Os01g0300600, Os01g0300600 protein in Oryza sativa

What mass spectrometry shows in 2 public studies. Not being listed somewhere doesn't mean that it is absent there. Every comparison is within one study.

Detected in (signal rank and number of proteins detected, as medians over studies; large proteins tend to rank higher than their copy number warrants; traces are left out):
- shoot [rank 1800 of 4300 (1 study)]
- shoot (Oryza sativa with Rhizoctonia solani) [rank 1900 of 4300 (1 study)]
- seedling [rank 2500 of 4200 (1 study)]